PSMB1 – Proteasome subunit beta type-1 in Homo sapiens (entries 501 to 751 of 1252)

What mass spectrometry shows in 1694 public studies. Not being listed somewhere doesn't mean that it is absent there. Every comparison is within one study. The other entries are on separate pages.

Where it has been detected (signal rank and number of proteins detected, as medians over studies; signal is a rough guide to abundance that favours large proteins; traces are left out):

- H226 cells [no. 570 of 3100 (1 study)]
- C3A cells [no. 600 of 3400 (1 study)]
- granulosa cells [no. 650 of 4000 (4 studies, 540 to 710)]
- exocrine pancreas parenchyma [no. 510 of 2500 (1 study)]
- gastric tumor tissue [no. 400 of 1500 (1 study)]
- CD34+ bone marrow cells [no. 660 of 4100 (1 study)]
- frontal lobe [no. 560 of 3000 (1 study)]
- circulating osteoprogenitor cells [no. 550 of 2900 (1 study)]
- endometrial organoids [no. 340 of 1100 (1 study)]
- myotubes [no. 520 of 2500 (3 studies, 460 to 580)]
- SNU-423 cells [no. 840 of 6600 (1 study)]
- colon submucosa/wall [no. 570 of 3000 (1 study)]
- HFFF-TERT fibroblasts (Homo sapiens with human cytomegalovirus) [no. 790 of 5800 (1 study)]
- SKM-1 cells [no. 800 of 6000 (1 study)]
- COR-L24 cells [no. 960 of 8500 (1 study)]
- wound fluid [no. 290 of 750 (1 study)]
- H460 cells [no. 720 of 4800 (2 studies, 640 to 800)]
- RS4;11 cells [no. 800 of 5800 (1 study)]
- double-positive cells [no. 800 of 5800 (1 study)]
- LN-18 cells [no. 500 of 2300 (1 study)]
- umbilical cord blood [no. 490 of 2200 (1 study)]
- vertebra bone marrow [no. 780 of 5400 (1 study)]
- astrocytes (Homo sapiens with Severe acute respiratory syndrome coronavirus 2) [no. 790 of 5600 (1 study)]
- 786-O cells [no. 460 of 1900 (2 studies, 370 to 550)]
- prostate cancer cells [no. 890 of 7100 (3 studies, 510 to 1000)]
- right atrial appendage [no. 670 of 3900 (1 study)]
- pluripotent stem cells [no. 800 of 5600 (1 study)]
- low-density neutrophils [no. 610 of 3200 (1 study)]
- dermis [no. 540 of 2500 (2 studies, 530 to 540)]
- dentate gyrus [no. 750 of 4900 (1 study)]
- colon cancer cells [no. 840 of 6100 (1 study)]
- SEM cells [no. 970 of 8100 (1 study)]
- Caco-2 cells (Homo sapiens with Severe acute respiratory syndrome coronavirus 2) [no. 770 of 5100 (4 studies, 480 to 950)]
- midbrain organoids [no. 710 of 4400 (2 studies, 630 to 790)]
- hepatic stellate cells [no. 870 of 6400 (1 study)]
- glioblastoma cells [no. 650 of 3600 (7 studies, 310 to 1400)]
- tumor-associated macrophages [no. 740 of 4700 (2 studies, 610 to 870)]
- hepatocytes [no. 640 of 3500 (7 studies, 510 to 1200)]
- Huh7 cells (Homo sapiens with Severe acute respiratory syndrome coronavirus 2) [no. 830 of 5900 (2 studies, 790 to 870)]
- monocyte-derived dendritic cells [no. 500 of 2100 (1 study)]
- kidney cortex [no. 610 of 3100 (3 studies, 500 to 1100)]
- diffuse intrinsic pontine glioma cells [no. 550 of 2600 (1 study)]
- endothelial cells [no. 710 of 4300 (1 study)]
- HepaRG cells [no. 510 of 2200 (3 studies, 470 to 580)]
- platelets [no. 610 of 3100 (7 studies, 390 to 1200)]
- astrocytes (Homo sapiens with Human immunodeficiency virus 1 with Severe acute respiratory syndrome coronavirus 2) [no. 810 of 5600 (1 study)]
- fibroblasts [no. 820 of 5700 (6 studies, 300 to 3100)]
- SK-N-SH cells [no. 630 of 3300 (1 study)]
- meibomian gland carcinoma cells [no. 670 of 3800 (1 study)]
- MNT-1 cells [no. 830 of 5800 (2 studies, 540 to 1100)]
- intrahepatic cholangiocarcinoma cell lines [no. 560 of 2700 (1 study)]
- OCI-Ly1 cells [no. 970 of 7900 (1 study)]
- pericytes (Homo sapiens with Human immunodeficiency virus 1 with Severe acute respiratory syndrome coronavirus 2) [no. 880 of 6500 (1 study)]
- HLE-B3 cells [no. 750 of 4600 (1 study)]
- pericytes (Homo sapiens with Severe acute respiratory syndrome coronavirus 2) [no. 890 of 6500 (1 study)]
- type 1 skeletal muscle fibers [no. 480 of 1900 (1 study)]
- KCNR cells [no. 1000 of 8700 (1 study)]
- iPSC-derived astrocytes [no. 920 of 6800 (4 studies, 360 to 1500)]
- interventricular septum [no. 820 of 5400 (1 study)]
- myoblasts (Homo sapiens with Zika virus) [no. 640 of 3300 (1 study)]
- neural stem cell spheroids [no. 570 of 2600 (1 study)]
- urinary bladder [no. 620 of 3100 (2 studies, 560 to 680)]
- NCI-H929 cells [no. 1000 of 8500 (1 study)]
- menstrual blood-derived mesenchymal stem cells [no. 400 of 1300 (1 study)]
- neutrophils [no. 600 of 2900 (5 studies, 480 to 1100)]
- right atrium [no. 820 of 5200 (2 studies, 710 to 920)]
- EBC-1 cells [no. 800 of 5000 (2 studies, 390 to 1200)]
- GSC456 glioblastoma stem cells [no. 950 of 7000 (1 study)]
- fibroblastic foci [no. 510 of 2000 (2 studies, 390 to 620)]
- bronchoalveolar lavage fluid [no. 480 of 1800 (5 studies, 360 to 1100)]
- intervertebral disc [no. 420 of 1400 (1 study)]
- induced hepatocytes [no. 870 of 5900 (1 study)]
- PSN1 cells [no. 1100 of 8900 (1 study)]
- blastocyst [no. 860 of 5800 (1 study)]
- lung [no. 660 of 3400 (9 studies, middle half 550 to 870)]
- ovarian carcinoma [no. 760 of 4400 (1 study)]
- inner limiting membrane [no. 300 of 670 (1 study)]
- hematopoietic stem cells [no. 670 of 3500 (1 study)]
- kidney tubulointerstitium [no. 940 of 6800 (1 study)]
- sputum [no. 490 of 1800 (3 studies, 320 to 730)]
- Huh7 cells (Homo sapiens with Zika virus) [no. 490 of 1800 (1 study)]
- thymus [no. 630 of 3100 (1 study)]
- ascending colon [no. 540 of 2300 (1 study)]
- HK-2 cells (Homo sapiens with Severe acute respiratory syndrome coronavirus 2) [no. 760 of 4300 (1 study)]
- UMRC-2 cells [no. 560 of 2400 (1 study)]
- HCC827 cells [no. 770 of 4500 (2 studies, 380 to 1200)]
- 92-1 cells [no. 620 of 2900 (1 study)]
- colon [no. 760 of 4400 (7 studies, 540 to 1900)]
- intervertebral disc (Homo sapiens with Mycobacterium tuberculosis) [no. 430 of 1400 (1 study)]
- mesenchymal stem cells [no. 800 of 4800 (4 studies, 610 to 1900)]
- pancreatic β-like cell spheroids [no. 560 of 2400 (1 study)]
- retinal pigment epithelium [no. 980 of 7100 (1 study)]
- H1792 cells [no. 620 of 2900 (1 study)]
- 3D intestinal model [no. 380 of 1100 (1 study)]
- iPSC-derived retinal pigment epithelium [no. 1000 of 7600 (1 study)]
- Patu-T cells [no. 610 of 2800 (1 study)]
- MRC-5 cells [no. 690 of 3500 (3 studies, 320 to 1300)]
- tubulointerstitium [no. 420 of 1300 (1 study)]
- ileal surface epithelium [no. 380 of 1100 (1 study)]
- pancreatic islets [no. 800 of 4700 (3 studies, 690 to 950)]
- skin mast cells [no. 630 of 2900 (1 study)]
- ECRF24 cells [no. 680 of 3300 (1 study)]
- perirhinal cortex [no. 820 of 4900 (1 study)]
- 2-cell embryo [no. 920 of 6100 (1 study)]
- hCMEC/D3 cells [no. 870 of 5500 (2 studies, 330 to 1400)]
- gastric tumor stroma [no. 460 of 1500 (1 study)]
- brown adipocytes [no. 650 of 3100 (1 study)]
- type 2 skeletal muscle fibers [no. 510 of 1900 (1 study)]
- peripheral blood AML blasts [no. 880 of 5500 (1 study)]
- HSC-6 cells [no. 670 of 3200 (1 study)]
- kidney [no. 620 of 2700 (8 studies, middle half 500 to 690)]
- imBMEP-A cells [no. 700 of 3500 (1 study)]
- SK-N-SH cells (Homo sapiens with Japanese encephalitis virus) [no. 670 of 3200 (1 study)]
- mural thrombus [no. 500 of 1700 (1 study)]
- SK-N-SH cells (Homo sapiens with Severe acute respiratory syndrome coronavirus 2) [no. 810 of 4600 (1 study)]
- HSMM-C3 cells [no. 770 of 4100 (1 study)]
- sonicate fluid [no. 520 of 1900 (2 studies, 420 to 610)]
- HMC3 cells [no. 1100 of 8100 (2 studies, 620 to 1500)]
- low-grade serous ovarian carcinoma cell lines [no. 880 of 5500 (1 study)]
- H1944 cells [no. 620 of 2700 (1 study)]
- UPMM2 cells [no. 660 of 3000 (1 study)]
- nasal epithelium ALI culture (Homo sapiens with Severe acute respiratory syndrome coronavirus 2) [no. 790 of 4300 (1 study)]
- iPSC-derived cardiac cells [no. 1000 of 6800 (1 study)]
- glomerulus [no. 490 of 1600 (6 studies, 260 to 800)]
- endometrium [no. 760 of 4000 (1 study)]
- hepatocyte spheroids [no. 690 of 3200 (3 studies, 610 to 750)]
- dermal interstitial fluid [no. 440 of 1300 (1 study)]
- iPSC-derived astrocytes (Homo sapiens with JC polyomavirus) [no. 1100 of 7600 (1 study)]
- HFE cells [no. 500 of 1700 (1 study)]
- meninges [no. 640 of 2800 (2 studies, 410 to 870)]
- neuroblastoma cells [no. 480 of 1600 (3 studies, 180 to 1800)]
- RCC4 cells [no. 970 of 6300 (1 study)]
- colon mucosa [no. 750 of 3700 (4 studies, 560 to 970)]
- urothelial cells [no. 1100 of 7500 (1 study)]
- OKF6/TERT1 cells [no. 790 of 4100 (1 study)]
- kidney tubular epithelial cells [no. 1200 of 9200 (1 study)]
- drain fluid [no. 470 of 1500 (1 study)]
- left atrium [no. 900 of 5300 (1 study)]
- lymph node [no. 550 of 2000 (1 study)]
- OE19 cells [no. 700 of 3200 (1 study)]
- LNCaP AI cells [no. 1000 of 6700 (1 study)]
- Tig120 fibroblasts [no. 730 of 3500 (1 study)]
- U-87 MG cells [no. 670 of 3000 (3 studies, 500 to 1700)]
- duodenum [no. 450 of 1300 (2 studies, 410 to 500)]
- urothelial cells (Homo sapiens with BK polyomavirus) [no. 1100 of 7500 (1 study)]
- BEAS-2B cells [no. 620 of 2500 (3 studies, 430 to 3400)]
- T-ALL cells [no. 860 of 4800 (2 studies, 390 to 1300)]
- skeletal muscle organoids [no. 380 of 920 (1 study)]
- left ventricle [no. 890 of 5000 (5 studies, 660 to 1500)]
- UM-UC-3 cells [no. 810 of 4100 (2 studies, 600 to 1000)]
- bile duct [no. 860 of 4600 (1 study)]
- KM12L4a cells [no. 950 of 5600 (1 study)]
- AML cells [no. 960 of 5800 (4 studies, 340 to 1700)]
- AC16 cells (Homo sapiens with Severe acute respiratory syndrome coronavirus 2) [no. 840 of 4400 (1 study)]
- nasal epithelium ALI culture [no. 830 of 4300 (1 study)]
- lens [no. 380 of 880 (2 studies, 220 to 530)]
- skeletal muscle [no. 580 of 2100 (17 studies, middle half 490 to 660)]
- pancreatic tumor stroma [no. 560 of 1900 (1 study)]
- vagina (microbial community with Homo sapiens) [no. 290 of 520 (1 study)]
- cerebral cortex [no. 940 of 5500 (5 studies, 310 to 1500)]
- Huh7 cells (Homo sapiens with Poliovirus) [no. 540 of 1800 (1 study)]
- SNU-475 cells [no. 410 of 1000 (1 study)]
- RERF-LC-KJ cells [no. 730 of 3300 (1 study)]
- SCC-25 cells [no. 730 of 3300 (1 study)]
- lung airway cells [no. 500 of 1500 (1 study)]
- placenta barrier model [no. 1100 of 7000 (1 study)]
- CuFi-5 cells [no. 790 of 3700 (1 study)]
- fibroblasts (Homo sapiens with human cytomegalovirus) [no. 1100 of 6600 (1 study)]
- LNCaP-abl cells [no. 560 of 1900 (1 study)]
- internal thoracic artery endothelial cells [no. 710 of 3000 (1 study)]
- JJN-3 cells [no. 1200 of 8400 (1 study)]
- brain [no. 870 of 4500 (4 studies, 770 to 1400)]
- aortic valve [no. 810 of 3800 (1 study)]
- renal proximal tubular epithelial cells [no. 1100 of 7500 (1 study)]
- myospheres [no. 650 of 2500 (1 study)]
- cancer-associated fibroblasts [no. 1100 of 6700 (2 studies, 950 to 1200)]
- left ventricle myocardium [no. 690 of 2700 (2 studies, 620 to 750)]
- meningioma [no. 530 of 1600 (2 studies, 320 to 740)]
- maternal-fetal contact region [no. 460 of 1200 (1 study)]
- amnion [no. 600 of 2100 (1 study)]
- Burkitt lymphoma tumor [no. 920 of 4900 (1 study)]
- A-498 cells [no. 970 of 5300 (2 studies, 600 to 1300)]
- thyroid [no. 580 of 1900 (3 studies, 300 to 650)]
- adipose tissue mast cells [no. 720 of 3000 (1 study)]
- liver spheroids [no. 810 of 3700 (2 studies, 640 to 980)]
- bone marrow plasma cells [no. 940 of 4900 (2 studies, 580 to 1300)]
- Hs 578T cells [no. 1000 of 5600 (2 studies, 740 to 1300)]
- bone marrow reticulocytes [no. 560 of 1700 (1 study)]
- melanoma tumor [no. 700 of 2700 (1 study)]
- Huh7 cells (Homo sapiens with Dengue virus) [no. 570 of 1800 (1 study)]
- WPMY-1 cells [no. 740 of 3100 (1 study)]
- MO3.13 cells [no. 600 of 2000 (3 studies, 320 to 690)]
- renal proximal tubular epithelial cells (Homo sapiens with BK polyomavirus) [no. 1200 of 7500 (1 study)]
- retina [no. 870 of 4100 (2 studies, 660 to 1100)]
- olfactory bulb [no. 750 of 3000 (2 studies, 600 to 900)]
- H1688 cells [no. 630 of 2200 (1 study)]
- Hs68 cells [no. 460 of 1200 (1 study)]
- naive pluripotent stem cells [no. 890 of 4300 (1 study)]
- buccal epithelial cells [no. 290 of 440 (1 study)]
- epiretinal membrane [no. 460 of 1200 (1 study)]
- dorsolateral prefrontal cortex [no. 730 of 2800 (1 study)]
- frontal cortex [no. 830 of 3700 (5 studies, 610 to 1100)]
- A549-hACE2 cells (Homo sapiens with Severe acute respiratory syndrome coronavirus 2) [no. 1100 of 6700 (1 study)]
- lymphoblastoid cells [no. 820 of 3600 (2 studies, 540 to 1100)]
- GP2d cells [no. 1100 of 6200 (1 study)]
- BT-549 cells [no. 1100 of 5900 (4 studies, 550 to 1900)]
- skin [no. 600 of 1900 (14 studies, middle half 440 to 810)]
- bone marrow stromal cells [no. 740 of 2800 (2 studies, 560 to 910)]
- glomeruli [no. 560 of 1600 (3 studies, 160 to 660)]
- uterine fluid [no. 690 of 2400 (1 study)]
- KM12 cells [no. 1000 of 5500 (2 studies, 730 to 1300)]
- A549-hACE2 cells [no. 1100 of 6700 (1 study)]
- visceral adipose tissue [no. 670 of 2300 (3 studies, 480 to 710)]
- iPSC-derived neural stem cells (Homo sapiens with Dengue virus) [no. 540 of 1500 (1 study)]
- ARPE-19 cells [no. 1100 of 6600 (2 studies, 500 to 1800)]
- WM-266-4 cells [no. 700 of 2500 (1 study)]
- heart left ventricle [no. 790 of 3100 (5 studies, 650 to 1500)]
- iPSC-derived neural stem cells [no. 550 of 1500 (1 study)]
- C-33 A cells [no. 520 of 1400 (1 study)]
- breast lobules [no. 430 of 900 (1 study)]
- SF188 cells [no. 750 of 2800 (1 study)]
- AMO-1 cells [no. 890 of 3900 (2 studies, 590 to 1200)]
- saliva (microbial community with Homo sapiens) [no. 480 of 1100 (1 study)]
- oral squamous cell carcinoma tissue [no. 590 of 1700 (1 study)]
- urothelial tumor cells [no. 870 of 3700 (1 study)]
- placenta [no. 570 of 1600 (3 studies, 280 to 900)]
- 3D intestinal model (Homo sapiens with Entamoeba histolytica) [no. 510 of 1200 (1 study)]
- substantia nigra [no. 1000 of 5000 (2 studies, 860 to 1200)]
- ML-2 cells [no. 1100 of 5800 (1 study)]
- WI-38 cells [no. 730 of 2500 (1 study)]
- HCC38 cells [no. 450 of 960 (1 study)]
- MOLT-4 cells [no. 1100 of 5600 (2 studies, 990 to 1200)]
- valve interstitial cells [no. 1300 of 7600 (1 study)]
- UPMM3 cells [no. 830 of 3200 (1 study)]
- H1975 cells [no. 800 of 3000 (1 study)]
- femoral artery [no. 890 of 3600 (1 study)]
- prefrontal cortex [no. 1000 of 5100 (2 studies, 400 to 1700)]
- entorhinal cortex [no. 1000 of 4800 (1 study)]
- KMS-34 cells [no. 1000 of 4700 (1 study)]
- temporal cortex [no. 1100 of 5300 (1 study)]
- follicular fluid [no. 460 of 980 (1 study)]
- VM-Cub-1 cells [no. 740 of 2400 (1 study)]
- infrarenal aorta [no. 730 of 2300 (1 study)]
- metastatic pancreatic ductal adenocarcinoma tumor [no. 1300 of 7000 (1 study)]
- fibroblasts (Homo sapiens with Murine respirovirus) [no. 1300 of 7300 (1 study)]
- MFM223 and MDA-MB-231 cells [no. 1300 of 6900 (1 study)]
- esophagus [no. 810 of 2800 (6 studies, 240 to 1200)]
- nasal secretions [no. 570 of 1400 (1 study)]
- heart [no. 810 of 2800 (5 studies, 540 to 1100)]
- TEX cells [no. 1300 of 6800 (1 study)]
- HCCLM3 cells [no. 1200 of 5800 (1 study)]